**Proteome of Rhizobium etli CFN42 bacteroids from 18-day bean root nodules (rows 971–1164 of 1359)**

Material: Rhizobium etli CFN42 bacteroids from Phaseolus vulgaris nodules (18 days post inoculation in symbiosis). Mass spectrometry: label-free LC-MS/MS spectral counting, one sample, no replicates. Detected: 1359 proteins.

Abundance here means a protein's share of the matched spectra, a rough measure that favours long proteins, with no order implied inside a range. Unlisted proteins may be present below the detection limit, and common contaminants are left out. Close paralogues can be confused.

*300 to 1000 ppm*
• cysQ-1, 3'(2'),5'-bisphosphate nucleotidase CysQ
• dadA, D-amino acid dehydrogenase
• deoB, Phosphopentomutase
• dnaE1, DNA polymerase III subunit alpha
• era, GTPase Era
• fabI-2, Enoyl-[acyl-carrier-protein] reductase
• GGE46_000795, L-serine dehydratase
• GGE46_001531, DNA 3'-5' helicase
• GGE46_002372, Aryl-alcohol dehydrogenase-like predicted oxidoreductase
• GGE46_003218, Glutathione-independent formaldehyde dehydrogenase
• GGE46_003611, Putative dehydrogenase
• GGE46_004563, DNA-binding FadR family transcriptional regulator
• GGE46_005129, Ubiquinol oxidase polypeptide II
• GGE46_005204, Glutamate synthase domain-containing protein 2
• GGE46_005346, DUF992 domain-containing protein
• glcF, Glycolate oxidase iron-sulfur subunit
• glyQ, Glycine--tRNA ligase alpha subunit
• hisC-2, Histidinol-phosphate aminotransferase
• hutH, Histidine ammonia-lyase
• livF-1, High-affinity branched-chain amino acid ABC transporter ATP-binding protein LivF 1
• mltG, Endolytic murein transglycosylase
• murC, UDP-N-acetylmuramate--L-alanine ligase
• mutS, DNA mismatch repair protein MutS
• nnrD, Bifunctional NAD(P)H-hydrate repair enzyme
• nuoF-1, NADH-quinone oxidoreductase subunit F
• NXC12_CH00052, Cytochrome P450 protein
• NXC12_CH00085, Sugar ABC transporter substrate-binding protein
• NXC12_CH00091, Sarcosine dehydrogenase protein
• NXC12_CH00242, Rdx family protein
• NXC12_CH00351, Allantoinase protein
• NXC12_CH00397, Carbon monoxide dehydrogenase subunit G protein
• NXC12_CH00414, Ribbon-helix-helix domain-containing protein
• NXC12_CH00498, D-galactarate dehydratase/altronate hydrolase protein
• NXC12_CH00571, Peptidase S24 family/phage repressor domain-containing protein
• NXC12_CH00668, histidine kinase
• NXC12_CH00755, XRE family transcriptional regulator protein
• NXC12_CH00963, Chitooligosaccharide deacetylase
• NXC12_CH00983, SURF1-like protein
• NXC12_CH01023, HAD superfamily hydrolase protein
• NXC12_CH01556, RDD domain-containing protein
• NXC12_CH01593, Cyclic di-GMP-binding protein
• NXC12_CH01664, Endonuclease III family protein
• NXC12_CH01801, Fumarate reductase/succinate dehydrogenase flavoprotein-like protein
• NXC12_CH01835, Competence-damaged protein
• NXC12_CH01836, Glycosyltransferase RgtA/B/C/D-like domain-containing protein
• NXC12_CH01932, Radical SAM domain-containing protein
• NXC12_CH02001, N-acetyltransferase family protein
• NXC12_CH02023, Glyoxalase/bleomycin resistance protein/dioxygenase family protein
• NXC12_CH02062, FAD-binding monooxygenase protein
• NXC12_CH02098, mannonate dehydratase
• NXC12_CH02106, LacI family transcriptional regulator protein
• NXC12_CH02178, Response regulator protein
• NXC12_CH02265, BON domain-containing protein
• NXC12_CH02279, ATP12 family chaperone protein
• NXC12_CH02322, Serine hydrolase family protein
• NXC12_CH02711, Activator of Hsp90 ATPase 1 family protein
• NXC12_CH02722, Ubiquinone/menaquinone biosynthesis methyltransferase protein
• NXC12_CH02723, HAMP linker domain-containing protein
• NXC12_CH02749, WD40/YVTN repeat-like domain-containing protein
• NXC12_CH02794, Glyoxalase/bleomycin resistance protein/dioxygenase family protein
• NXC12_CH02947, FAD dependent oxidoreductase protein
• NXC12_CH02957, SAM-dependent methyltransferase protein
• NXC12_CH02977, Aldehyde dehydrogenase protein
• NXC12_CH03284, Xylose transport system permease protein XylH
• NXC12_CH03308, GCN5-related N-acetyltransferase protein
• NXC12_CH03334, O-acetyltransferase LpxA-like protein
• NXC12_CH03347, SGNH family esterase protein
• NXC12_CH03381, TetR family transcriptional regulator protein
• NXC12_CH03463, Chromosome segregation SMC protein
• NXC12_CH03649, Flagellar motor protein MotA
• NXC12_CH03682, SMc04008-like domain-containing protein
• NXC12_CH03784, Xylose isomerase domain-containing protein
• NXC12_CH03914, GCN5-related N-acetyltransferase protein
• NXC12_CH04263, Alkaline phosphatase-like protein
• NXC12_CH04272, Heparinase II/III-like protein
• NXC12_PA00005, DUF2934 family protein
• NXC12_PC00129, Uncharacterized protein
• NXC12_PC00165, AraC family transcriptional regulator protein
• NXC12_PC00227, Metallo-beta-lactamase family hydrolase protein
• NXC12_PC00277, D-xylulose reductase protein
• NXC12_PC00279, Mercuric reductase protein
• NXC12_PD00227, IS66 family insertion sequence transposase protein
• NXC12_PD00484, Cytochrome P450 protein
• NXC12_PE00376, Uncharacterized protein
• NXC12_PE00639, L,D-transpeptidase domain-containing protein
• ompR-1, Regulatory protein VirG
• ordL, FAD dependent oxidoreductase
• panE, 2-dehydropantoate 2-reductase
• parE, DNA topoisomerase 4 subunit B
• phnG, Phosphonate metabolism protein PhnG
• proC, Pyrroline-5-carboxylate reductase
• prr, Gamma-aminobutyraldehyde dehydrogenase
• Q71RS7, Putative methyltransferase
• qor-2, Quinone oxidoreductase 2
• repA-3, Plasmid partitioning protein RepA 3
• rplV, Large ribosomal subunit protein uL22
• rsmD, rRNA methyltransferase RsmD
• rutR, TetR family transcriptional regulator RutR
• stcD, N-methylproline demethylase
• tesB, Acyl-CoA thioesterase 2
• xylB, Xylulose kinase

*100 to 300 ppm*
• A0A7W6V799, Glycolate oxidase
• clpX, ATP-dependent Clp protease ATP-binding subunit ClpX
• deoD, Purine nucleoside phosphorylase
• fbpC-2, Fe(3+) ABC transporter ATP-binding protein FbpC 2
• fixN, cytochrome-c oxidase
• fnrNd, Fnr-type transcriptional regulator FnrNd
• GGE46_000470, Arsenate reductase
• GGE46_001583, histidine kinase
• GGE46_002272, Acid tolerance regulatory protein ActR
• GGE46_002467, Catechol 2,3-dioxygenase-like lactoylglutathione lyase family enzyme
• GGE46_002858, Glutathione hydrolase proenzyme
• GGE46_002897, Molecular chaperone IbpA
• GGE46_002975, 2-dehydro-3-deoxyphosphogluconate aldolase/(4S)-4-hydroxy-2-oxoglutarate aldolase
• GGE46_003396, DUF2264 domain-containing protein
• GGE46_003452, YlxR domain-containing protein
• GGE46_003473, Glyoxylate reductase
• GGE46_004075, Glycosyltransferase involved in cell wall biosynthesis
• GGE46_005070, Octopine/nopaline transport system ATP-binding protein
• GGE46_005331, ParB family chromosome partitioning protein
• GGE46_005609, Phasin
• GGE46_005896, quorum-quenching N-acyl-homoserine lactonase
• GGE57_003947, Pyrroline-5-carboxylate reductase
• glk, Glucokinase
• grxC, Glutaredoxin
• gyaR-2, Glyoxylate reductase 2
• hutU-1, Urocanate hydratase
• nifB, FeMo cofactor biosynthesis protein NifB
• NXC12_CH00013, Nitroreductase-like protein
• NXC12_CH00166, Phosphonate ABC transporter permease protein
• NXC12_CH00352, Phenylalanine/histidine ammonia-lyase protein
• NXC12_CH00470, Sugar ABC transporter ATP-binding protein
• NXC12_CH00608, Metallo-beta-lactamase family hydrolase protein
• NXC12_CH00838, HAD superfamily hydrolase protein
• NXC12_CH01006, Cytochrome-c class 1 protein
• NXC12_CH01043, Uncharacterized protein
• NXC12_CH01112, Alpha/beta hydrolase family protein
• NXC12_CH01313, UPF0260 protein NXC12_CH01313
• NXC12_CH01369, PMT family glycosyltransferase protein
• NXC12_CH01533, Short-chain dehydrogenase/reductase SDR family protein
• NXC12_CH01591, Cellulose biosynthesis protein BcsN
• NXC12_CH01823, Fumarylacetoacetate hydrolase protein
• NXC12_CH01834, Universal stress UspA-like protein
• NXC12_CH01992, Salicylate hydroxylase protein
• NXC12_CH02198, Metallo-beta-lactamase family hydrolase protein
• NXC12_CH02199, Deoxyribonuclease TatD-related protein
• NXC12_CH02225, Adenylate cyclase family 3 protein
• NXC12_CH02243, DUF1697 domain-containing protein
• NXC12_CH02378, Histidine phosphatase family protein
• NXC12_CH02527, SAM-dependent methyltransferase protein
• NXC12_CH02805, ABC transporter ATP-binding protein
• NXC12_CH02832, Glycerophosphoryl diester phosphodiesterase protein
• NXC12_CH02976, Alcohol dehydrogenase 2
• NXC12_CH03176, Tetratricopeptide repeat-containing protein
• NXC12_CH03190, Extensin-like protein
• NXC12_CH03530, ElaB/YqjD/DUF883 family membrane-anchored ribosome-binding protein
• NXC12_CH03555, Hippurate hydrolase protein
• NXC12_CH03561, Molybdopterin-binding oxidoreductase protein
• NXC12_CH03764, Creatininase protein
• NXC12_CH03777, CYTH-like domain-containing protein
• NXC12_CH03826, Exopolysaccharide biosynthesis ExoD family protein
• NXC12_CH03886, CBS domain-containing protein
• NXC12_CH04199, Sugar isomerase (SIS) protein
• NXC12_PA00139, Aminotransferase class V/cysteine desulfurase protein
• NXC12_PA00144, Sugar ABC transporter ATP-binding protein
• NXC12_PB00028, Aldehyde dehydrogenase (NAD(+)) protein
• NXC12_PB00067, histidine kinase
• NXC12_PC00045, Methyltransferase protein
• NXC12_PC00126, Peptidase C14 caspase family protein
• NXC12_PC00154, Type II secretion system E protein
• NXC12_PC00260, DNA ligase (ATP)
• NXC12_PC00309, Short-chain dehydrogenase protein
• NXC12_PC00330, Tetratricopeptide repeat-containing protein
• NXC12_PE00057, RNA polymerase sigma factor protein
• NXC12_PE00384, Uncharacterized protein
• NXC12_PE00437, LacI family transcriptional regulator protein
• NXC12_PE00478, 2-haloacid dehalogenase protein
• NXC12_PE00548, TetR family transcriptional regulator protein
• pdxA-1, 4-hydroxythreonine-4-phosphate dehydrogenase
• phnK, Phosphonate C-P lyase system protein PhnK
• prmA, Ribosomal protein L11 methyltransferase
• pstC, Phosphate transport system permease protein
• ribE, Riboflavin synthase
• rplO, Large ribosomal subunit protein uL15
• rplY, Large ribosomal subunit protein bL25
• rpoH-1, RNA polymerase sigma factor RpoH
• rpoN2, RNA polymerase sigma-54 factor
• suhB-2, Inositol-1-monophosphatase
• thrB, Homoserine kinase
• thuA-2, Trehalose catabolism protein ThuA 2
• treS, Alpha-amylase
• treZ, Malto-oligosyltrehalose trehalohydrolase
• ureC, Urease subunit alpha
• virB8, VirB8